# PF3D7_1437200 Ribonucleoside-diphosphate reductase, Plasmodium falciparum

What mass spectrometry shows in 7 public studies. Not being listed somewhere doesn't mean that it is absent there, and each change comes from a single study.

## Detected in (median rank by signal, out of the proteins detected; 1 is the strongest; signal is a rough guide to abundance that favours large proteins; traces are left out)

stage V gametocytes — #25 of 2300 (1 study)
asexual blood stage (Plasmodium falciparum with Homo sapiens) — #710 of 5900 (1 study)
cultured cells — #620 of 3500 (3 studies, 200 to 980)
cultured cells (Plasmodium falciparum with Homo sapiens) — #1100 of 2500 (1 study)
gametocytes — #1800 of 4300 (1 study)

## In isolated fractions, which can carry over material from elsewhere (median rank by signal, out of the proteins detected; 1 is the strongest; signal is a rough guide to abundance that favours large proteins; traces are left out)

gametocytes, 25-35% sucrose fraction — #400 of 1600 (1 study)
gametocytes, 45-60% sucrose fraction — #480 of 1700 (1 study)

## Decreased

GID2 knockout vs wild type — Plasmodium falciparum parasites in cultured human red blood cells, whole cell lysate — 2.3-fold (n=5)
DPL deletion vs wild type, day 6 — Plasmodium falciparum IGP2 gametocytes in cultured human red blood cells — 1.8-fold (n=4)
DPL deletion vs wild type, day 9 — Plasmodium falciparum IGP2 gametocytes in cultured human red blood cells — 3.5-fold (n=4)
DPL deletion vs wild type, day 12 — Plasmodium falciparum IGP2 gametocytes in cultured human red blood cells — 4.9-fold (n=4)